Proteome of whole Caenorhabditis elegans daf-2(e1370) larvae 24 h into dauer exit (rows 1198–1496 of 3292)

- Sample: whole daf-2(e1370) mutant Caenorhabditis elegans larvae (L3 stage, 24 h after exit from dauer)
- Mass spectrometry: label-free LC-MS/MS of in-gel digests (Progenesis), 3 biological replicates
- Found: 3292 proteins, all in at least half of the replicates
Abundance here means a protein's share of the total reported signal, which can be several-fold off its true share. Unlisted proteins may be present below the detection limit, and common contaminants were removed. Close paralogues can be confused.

- col-41 COLlagen: 47 ppm
- CELE_Y38F2AR.12 5-oxoprolinase: 47 ppm
- sams-4/sams-3 Probable S-adenosylmethionine synthase 4: 47 ppm
- ppm-2 Probable protein phosphatase 2C T23F11.1: 47 ppm
- tag-225 Putative metalloproteinase inhibitor tag-225: 47 ppm
- cap-1 F-actin-capping protein subunit alpha: 47 ppm
- CELE_F55F10.1 Midasin: 47 ppm
- Y48A6B.3 Putative H/ACA ribonucleoprotein complex subunit 2-like protein: 46 ppm
- xrn-2 5'-3' exoribonuclease 2 homolog: 46 ppm
- acs-1 Fatty Acid CoA Synthetase family: 46 ppm
- CELE_ZK1307.8 Glucosidase 2 subunit beta: 46 ppm
- emb-5 Suppressor of Ty 6 homolog: 46 ppm
- dhc-3 Dynein Heavy Chain: 46 ppm
- C35A5.8 Exportin-7: 46 ppm
- CELE_Y54H5A.2 Protein HGH1 homolog: 46 ppm
- ddx-27 DEAD boX helicase homolog: 46 ppm
- dohh-1 Deoxyhypusine hydroxylase: 45 ppm
- CELE_M57.2 Geranylgeranyl transferase type-2 subunit alpha: 45 ppm
- ges-1 Gut esterase 1: 45 ppm
- ddx-15 DEAD boX helicase homolog: 45 ppm
- cee-1 Conserved Edge Expressed protein: 45 ppm
- CELE_D1054.8 DeHydrogenases, Short chain: 45 ppm
- famh-136 FAM161 homolog famh-136: 45 ppm
- hipr-1 Huntington interacting protein related 1: 45 ppm
- mlp-1 MLP/CRP family (Muscle LIM Protein/Cysteine-rich Protein): 44 ppm
- F33H2.3 Acidic leucine-rich nuclear phosphoprotein 32-related protein 1: 44 ppm
- CELE_T16G1.9 EIF3k: 44 ppm
- letm-1 LETM1 (Leucine zipper, EF-hand, TransMembrane mitochondrial protein) homolog: 44 ppm
- C36A4.4 Probable UDP-N-acetylglucosamine pyrophosphorylase: 44 ppm
- cdd-2 CytiDine Deaminase: 44 ppm
- CELE_H42K12.3 Apple domain-containing protein: 44 ppm
- CELE_T25G3.3 60S ribosomal export protein NMD3: 44 ppm
- ran-3 Regulator of chromosome condensation: 43 ppm
- oig-2 One IG domain: 43 ppm
- set-27 SET (Trithorax/polycomb) domain containing: 43 ppm
- klc-2 Kinesin light chain: 43 ppm
- cdc-37 Cell Division Cycle related: 42 ppm
- snr-2 Probable small nuclear ribonucleoprotein-associated protein B: 42 ppm
- cul-1 Cullin-1: 42 ppm
- C45B2.2 Neuropeptide-Like Protein: 42 ppm
- R05D3.9/R05D3.10 Uncharacterized protein R05D3.9: 42 ppm
- CELE_Y71G12B.10 hydroxymethylglutaryl-CoA lyase: 42 ppm
- F37F2.2 Probable signal recognition particle 19 kDa protein: 42 ppm
- agl-1 AGL (Amylo-1,6-GLucosidase, 4-alpha-glucanotransferase) glycogen debranching enzyme: 42 ppm
- ath-1 Acyl protein THioesterase family: 42 ppm
- CELE_K10C3.5 Elongation factor-like 1: 42 ppm
- ttr-17 TransThyretin-Related family domain: 42 ppm
- T19C3.3 Uncharacterized protein T19C3.3: 42 ppm, detected in 2 of 3
- dnj-13 DNaJ domain (Prokaryotic heat shock protein): 42 ppm
- apg-1 AdaPtin, Gamma chain (Clathrin associated complex): 42 ppm
- C25A1.4 RRM domain-containing protein: 41 ppm
- arx-6 Probable actin-related protein 2/3 complex subunit 4: 41 ppm
- selt-1.1 Thioredoxin reductase-like selenoprotein T homolog selt-1.1: 41 ppm
- cah-4 Carbonic AnHydrase: 41 ppm
- tni-1 Troponin I 1: 41 ppm
- ebp-1 Microtubule End Binding Protein: 41 ppm
- ima-2 Importin subunit alpha-2: 41 ppm
- F56F10.1 Putative serine protease F56F10.1: 41 ppm
- frm-1 FERM domain (Protein4.1-ezrin-radixin-moesin) family: 41 ppm
- K11H3.3 Putative tricarboxylate transport protein, mitochondrial: 41 ppm
- mpc-1 Probable mitochondrial pyruvate carrier 1: 41 ppm
- gstk-1 Glutathione S-transferase kappa 1: 41 ppm
- mrpl-12 Mitochondrial Ribosomal Protein, Large: 41 ppm
- acox-3 Acyl-coenzyme A oxidase acox-3: 40 ppm
- ctc-2 Cytochrome c oxidase subunit 2: 40 ppm
- F25G6.8 Signal recognition particle 14 kDa protein: 40 ppm
- pfd-6 Probable prefoldin subunit 6: 40 ppm
- mvk-1 MeValonate Kinase: 40 ppm
- col-73 COLlagen: 40 ppm
- pmp-5 Peroxisomal Membrane Protein related: 39 ppm
- C18B2.5 G domain-containing protein: 39 ppm
- lars-2 Leucyl Amino-acyl tRNA Synthetase: 39 ppm
- C43E11.9 60S ribosome subunit biogenesis protein NIP7 homolog: 39 ppm
- ttr-46 Transthyretin-like protein 46: 39 ppm
- did-2 Doa4-Independent Degradation, homologous to yeast Did2: 39 ppm
- mcm-2 DNA helicase: 39 ppm
- acdh-11 Acyl-CoA dehydrogenase family member 11: 39 ppm
- CELE_VF13D12L.3 Malate dehydrogenase: 39 ppm
- hpo-8 Very-long-chain (3R)-3-hydroxyacyl-CoA dehydratase hpo-8: 39 ppm
- mrps-31 Small ribosomal subunit protein mS31: 39 ppm
- unc-18 Acetylcholine regulator unc-18: 39 ppm
- C29F7.2 CHK kinase-like domain-containing protein: 39 ppm
- nduf-6 Probable NADH dehydrogenase [ubiquinone] iron-sulfur protein 6, mitochondrial: 38 ppm
- pfd-4 Probable prefoldin subunit 4: 38 ppm
- CELE_F08F8.7 Ribulose-phosphate 3-epimerase: 38 ppm
- mrpl-15 Mitochondrial Ribosomal Protein, Large: 38 ppm
- ZK550.6 Probable phytanoyl-CoA dioxygenase: 38 ppm
- mrps-2 Mitochondrial Ribosomal Protein, Small: 38 ppm
- pgp-2 P-GlycoProtein related: 38 ppm
- Y53F4B.39 Beta-lactamase-like protein 2 homolog: 38 ppm
- snr-3 Probable small nuclear ribonucleoprotein Sm D1: 38 ppm
- gbf-1 Golgi-specific brefeldin A-resistance guanine nucleotide exchange factor 1 homolog: 38 ppm
- CELE_T04A8.6 RRM domain-containing protein: 38 ppm
- mcm-3 DNA helicase: 38 ppm
- CELE_R10H10.3 CUB domain-containing protein: 38 ppm
- npp-8 Nuclear Pore complex Protein: 38 ppm
- CELE_R148.3 DUF2846 domain-containing protein: 38 ppm
- guk-1 GUanylate Kinase: 38 ppm
- B0205.6 cysteine desulfurase: 37 ppm
- rab-6.2 Ras-related protein rab-6.2: 37 ppm
- dhs-13 DeHydrogenases, Short chain: 37 ppm
- uba-5 Ubiquitin-like modifier-activating enzyme 5: 37 ppm
- ndx-4 Bis(5'-nucleosyl)-tetraphosphatase [asymmetrical]: 37 ppm
- vha-20 Vacuolar H ATPase: 37 ppm
- kgb-1 GLH-binding kinase 1: 37 ppm
- CELE_D1022.4 Dienelactone hydrolase domain-containing protein: 37 ppm
- tbca-1 TuBulin folding Cofactor A homolog: 37 ppm
- CELE_F38A5.2 TraB domain-containing protein: 37 ppm
- dnc-1 DyNactin Complex component: 37 ppm
- npp-3 Nuclear Pore complex Protein: 37 ppm
- gcsh-1 Glycine Cleavage System H protein: 36 ppm
- set-18 Histone-lysine N-methyltransferase set-18: 36 ppm
- CELE_R12E2.13 MIR domain-containing protein: 36 ppm
- cest-33 Esterase cest-33: 36 ppm
- kcc-1 K+/Cl-Cotransporter: 36 ppm
- dap-3 Mammalian cell Death Associated Protein related: 36 ppm
- CELE_F39H2.3 Aminomethyltransferase folate-binding domain-containing protein: 36 ppm
- unc-43 Calcium/calmodulin-dependent protein kinase type II: 36 ppm
- pcp-1 Putative serine protease pcp-1: 36 ppm
- nol-6 NucleOLar protein: 36 ppm
- his-57 Histone H2A: 36 ppm
- ttr-59 TransThyretin-Related family domain: 35 ppm
- CELE_Y42H9AR.1 PDZ GRASP-type domain-containing protein: 35 ppm
- dpy-13 Cuticle collagen dpy-13: 35 ppm
- mog-2 Probable U2 small nuclear ribonucleoprotein A': 35 ppm
- cdkr-3 CDK5RAP3 protein homolog: 35 ppm
- tag-231 3'(2'),5'-bisphosphate nucleotidase 1: 35 ppm
- pcbd-1 Putative pterin-4-alpha-carbinolamine dehydratase: 35 ppm
- CELE_ZK856.7 Secreted protein: 35 ppm
- lcmt-1 Leucine carboxyl methyltransferase 1: 35 ppm
- xpo-3 EXPOrtin (Nuclear export receptor): 35 ppm
- epi-1 Uncharacterized protein: 35 ppm
- byn-1 Uncharacterized protein byn-1: 35 ppm
- gsnl-1 Gelsolin-like protein 1: 35 ppm
- aly-3 Ref/ALY RNA export adaptor family: 35 ppm
- C37C3.2 Uncharacterized protein: 34 ppm
- Y45G12B.3 L-2-hydroxyglutarate dehydrogenase, mitochondrial: 34 ppm
- snr-5 Probable small nuclear ribonucleoprotein F: 34 ppm
- pph-5 Serine/threonine-protein phosphatase 5: 34 ppm
- Y54E10A.11 E3 ubiquitin-protein ligase listerin: 34 ppm
- fnta-1 FarNesylTransferase, Alpha subunit: 34 ppm
- CELE_T04G9.4 L-aminoadipate-semialdehyde dehydrogenase-phosphopantetheinyl transferase: 34 ppm
- zbp-1 Zipcode Binding Protein homolog: 34 ppm
- arx-7 Actin-related protein 2/3 complex subunit 5: 34 ppm
- uso-1 USO1 (Yeast transport protein) homolog: 34 ppm
- nrfl-1 Na(+)/H(+) exchange regulatory cofactor-like protein nrfl-1: 34 ppm
- myo-6 MYOsin heavy chain structural genes: 34 ppm
- CELE_Y25C1A.13 Delta(3,5)-Delta(2,4)-dienoyl-CoA isomerase, mitochondrial: 33 ppm
- taco-1 Translational Activator of Cytochrome c Oxidase: 33 ppm
- ncbp-2 Nuclear cap-binding protein subunit 2: 33 ppm
- cdc-42 Cell division control protein 42 homolog: 33 ppm
- coq-6 Ubiquinone biosynthesis monooxygenase COQ6, mitochondrial: 33 ppm
- clic-1 Clathrin LIght Chain: 33 ppm
- tag-297 ShKT domain-containing protein: 33 ppm
- nlt-1 Non-specific lipid-transfer protein-like 1: 33 ppm
- 2O16 2O16: 33 ppm
- hacd-1 Hydroxy-Acyl-CoA Dehydrogenase: 33 ppm
- CELE_F55H12.4 DB domain-containing protein: 33 ppm
- ZK632.4 Probable mannose-6-phosphate isomerase: 33 ppm
- dcs-1 m7GpppX diphosphatase: 33 ppm
- cap-2 F-actin-capping protein subunit beta: 33 ppm
- mppb-1 Mitochondrial-processing peptidase subunit beta: 33 ppm
- ctg-1 Protein ctg-1: 33 ppm
- CELE_ZK6.11 CUB_2 domain-containing protein: 33 ppm
- dpm-1 Dolichol Phosphate Mannosyltransferase: 33 ppm
- nubp-1 Cytosolic Fe-S cluster assembly factor NUBP1 homolog: 33 ppm
- pat-3 Integrin beta pat-3: 32 ppm
- stl-1 Stomatin-like protein stl-1: 32 ppm
- ZC412.3 Uncharacterized protein ZC412.3: 32 ppm
- odr-8 Ufm1-specific protease: 32 ppm
- CELE_F54C8.7 AH domain-containing protein: 32 ppm
- ZK673.2 Probable adenylate kinase isoenzyme ZK673.2: 32 ppm
- lpr-5 LiPocalin-Related protein: 32 ppm
- ubxn-2 UBX domain-containing protein 2: 32 ppm
- CELE_F17C8.9 Aspartate dehydrogenase domain-containing protein: 32 ppm
- F42H10.6 Putative esterase F42H10.6: 32 ppm
- CELE_F13H10.8 Small subunit of serine palmitoyltransferase: 32 ppm
- atx-2 Ataxin-2 homolog: 32 ppm
- CELE_F38E9.5 Twinfilin: 32 ppm
- ubc-9 SUMO-conjugating enzyme UBC9: 32 ppm
- coq-5 2-methoxy-6-polyprenyl-1,4-benzoquinol methylase, mitochondrial: 31 ppm
- pmp-1 Peroxisomal Membrane Protein related: 31 ppm
- glrx-21 Glutaredoxin domain-containing protein: 31 ppm
- CELE_F17B5.1 protein-disulfide reductase: 31 ppm
- ppm-1.G Protein phosphatase ppm-1.G: 31 ppm
- CELE_F55G11.4 CUB-like domain-containing protein: 31 ppm
- mpst-3 MercaptoPyruvate SulfurTransferase homolog: 31 ppm
- tax-6 Serine/threonine-protein phosphatase 2B catalytic subunit: 31 ppm
- dpf-3 Dipeptidyl Peptidase Four (IV) family: 31 ppm
- kin-10 Casein kinase II subunit beta: 31 ppm
- tag-147 BTB domain-containing protein: 31 ppm
- col-125 COLlagen: 31 ppm
- C09F9.2 EGF-like domain-containing protein: 31 ppm
- F44E2.4 Uncharacterized protein F44E2.4: 31 ppm
- mct-6 MonoCarboxylate Transporter family: 31 ppm
- vps-25 Related to yeast Vacuolar Protein Sorting factor: 31 ppm
- haly-1 Histidine ammonia-lyase: 31 ppm
- far-7 Fatty Acid/Retinol binding protein: 31 ppm
- sec-24.2 Yeast SEC homolog: 30 ppm
- cul-2 Cullin-2: 30 ppm
- nduo-5 NADH-ubiquinone oxidoreductase chain 5: 30 ppm
- Y54E10A.10 Ribosome production factor 2 homolog: 30 ppm
- spds-1 SPermiDine Synthase: 30 ppm
- C48E7.1 Uncharacterized protein: 30 ppm
- dis-3 Probable exosome complex exonuclease RRP44: 30 ppm
- mpst-1 Putative thiosulfate sulfurtransferase mpst-1: 30 ppm
- CELE_R119.3 DeHydrogenases, Short chain: 30 ppm
- C16A3.4 C2H2-type domain-containing protein: 30 ppm
- vem-1 Protein vem-1: 30 ppm
- pqn-27 Prion-like-(Q/N-rich)-domain-bearing protein: 30 ppm
- C50F2.3 Pre-mRNA-splicing factor SYF1: 30 ppm
- CELE_F37C12.3 Acyl carrier protein: 30 ppm
- CELE_F58B4.5 CHK kinase-like domain-containing protein: 30 ppm
- csr-1 Chromosome-Segregation and RNAi deficient: 30 ppm
- sel-9 Suppressor/enhancer of lin-12 protein 9: 30 ppm
- CELE_T22C1.6 Transport and Golgi organization protein 1 homolog: 30 ppm
- sart-3 Spliceosome associated factor 3, U4/U6 recycling protein: 30 ppm
- CELE_Y54H5A.1 Glutamate-rich WD repeat-containing protein 1: 30 ppm
- sec-31 Yeast SEC homolog: 29 ppm
- tnc-2 Troponin C, isoform 2: 29 ppm
- CELE_F13H8.2 Small-subunit processome Utp12 domain-containing protein: 29 ppm
- C12D8.1 K Homology domain-containing protein: 29 ppm
- pcp-3 Prolyl Carboxy Peptidase like: 29 ppm
- akap-1 KH domain-containing protein akap-1: 29 ppm
- CELE_R09B3.2 RRM domain-containing protein: 29 ppm, detected in 2 of 3
- ger-1 GDP-L-fucose synthase: 29 ppm
- ama-1 DNA-directed RNA polymerase II subunit RPB1: 29 ppm
- CELE_F43D9.3 Sec1 family domain-containing protein 1: 29 ppm
- CELE_F42C5.9 PH domain-containing protein: 29 ppm
- mcm-4 DNA replication licensing factor mcm-4: 29 ppm
- col-170 COLlagen: 29 ppm, detected in 2 of 3
- mrps-23 Small ribosomal subunit protein mS23: 29 ppm
- let-418 Protein let-418: 29 ppm
- car-1 Protein LSM14 homolog car-1: 29 ppm
- dhod-1 Dihydroorotate dehydrogenase (quinone), mitochondrial: 28 ppm
- vbh-1 Vasa-and Belle-like Helicase: 28 ppm
- rpb-2 DNA-directed RNA polymerase II subunit RPB2: 28 ppm
- W09H1.5 Enoyl-[acyl-carrier-protein] reductase, mitochondrial: 28 ppm
- T28D9.1 Uncharacterized protein T28D9.1: 28 ppm
- pcyt-1 Phosphocholine CYtidylylTransferase: 28 ppm
- C26B9.5 Serine protease K12H4.7: 28 ppm
- ttll-12 Tubulin--tyrosine ligase-like protein 12: 28 ppm
- npp-6 Nuclear Pore complex Protein: 28 ppm
- CELE_M02H5.8 30S ribosomal protein S15: 28 ppm
- unc-112 Protein unc-112: 28 ppm
- fgt-1 Facilitated glucose transporter protein 1: 28 ppm
- mrpl-34 Mitochondrial Ribosomal Protein, Large: 27 ppm
- mpk-1 Mitogen-activated protein kinase mpk-1: 27 ppm
- csn-4 COP9 signalosome complex subunit 4: 27 ppm
- F32A5.4 Uncharacterized protein F32A5.4: 27 ppm
- sco-1 SCO (Yeast Suppressor of Cytochrome Oxidase deficiency) homolog: 27 ppm
- rpac-40 RNA Polymerase I/III (A/C) shared subunit: 27 ppm
- tps-2 Alpha,alpha-trehalose-phosphate synthase [UDP-forming] 2: 27 ppm
- CELE_K07C5.2 NADP-dependent oxidoreductase domain-containing protein: 27 ppm
- CELE_Y7A5A.1 Delta(24)-sterol reductase: 27 ppm
- pps-1 Bifunctional 3'-phosphoadenosine 5'-phosphosulfate synthase pps-1: 27 ppm
- CELE_R166.2 Cleft lip and palate transmembrane protein 1 homolog: 27 ppm
- his-24 Histone 24: 27 ppm
- ntl-9 NOT-Like (Yeast CCR4/NOT complex component): 27 ppm
- Y48B6A.1 Ribosome biogenesis protein BOP1 homolog: 27 ppm
- CELE_Y11D7A.10 Transposase: 27 ppm
- lam-1 LAMinin related. See also lmb: 26 ppm
- mek-2 Dual specificity mitogen-activated protein kinase kinase mek-2: 26 ppm
- prx-19 Putative peroxisomal biogenesis factor 19: 26 ppm
- clec-50 C-type LECtin: 26 ppm
- CELE_W03F8.4 EKC/KEOPS complex subunit TPRKB: 26 ppm
- mcm-5 DNA replication licensing factor mcm-5: 26 ppm
- sax-7 Sensory AXon guidance: 26 ppm
- pgam-5 Serine/threonine-protein phosphatase Pgam5, mitochondrial: 26 ppm
- abhd-11.2 ABHydrolase Domain containing homolog: 26 ppm
- uaf-2 U2AF splicing factor: 26 ppm
- catp-8 Probable manganese-transporting ATPase catp-8: 26 ppm
- lys-4 LYSozyme: 26 ppm
- fust-1 FUS/TLS RNA binding protein homolog: 26 ppm
- CELE_F53F1.3 NADP-dependent oxidoreductase domain-containing protein: 26 ppm
- mct-3 MonoCarboxylate Transporter family: 26 ppm
- eif-3.L Eukaryotic translation initiation factor 3 subunit L: 26 ppm
- ckc-1 Choline Kinase C: 26 ppm
- mrps-26 Mitochondrial Ribosomal Protein, Small: 26 ppm
- ymel-1 ATP-dependent zinc metalloprotease YME1 homolog: 26 ppm
- tank-1 Poly [ADP-ribose] polymerase tankyrase: 26 ppm
- col-144 COLlagen: 26 ppm, detected in 2 of 3
- dhp-2 Dihydropyrimidinase 2: 26 ppm
- cnb-1 Protein phosphatase 2B regulatory subunit cnb-1: 26 ppm
- CELE_F17A9.5 NADH:flavin oxidoreductase/NADH oxidase N-terminal domain-containing protein: 26 ppm
- D2023.4 Thialysine N-epsilon-acetyltransferase: 26 ppm
- mrps-17 Small ribosomal subunit protein uS17m: 26 ppm
- sft-4 Surfeit locus protein 4 homolog: 26 ppm
- mrps-28 Mitochondrial Ribosomal Protein, Small: 26 ppm
- unc-89 Muscle M-line assembly protein unc-89: 26 ppm
- lin-53 Probable histone-binding protein lin-53: 26 ppm
- coq-8 Atypical kinase coq-8, mitochondrial: 26 ppm
- aak-2 5'-AMP-activated protein kinase catalytic subunit alpha-2: 25 ppm
- CELE_F38A1.8 SRP54-type proteins GTP-binding domain-containing protein: 25 ppm
- prp-6 Yeast PRP (Splicing factor) related: 25 ppm
- CELE_Y48C3A.3 Failed axon connections homolog: 25 ppm
- ral-1 RAL (Ras-related GTPase) homolog: 25 ppm
- CELE_Y62E10A.13 Phosphoserine phosphatase: 25 ppm
- mct-4 MonoCarboxylate Transporter family: 25 ppm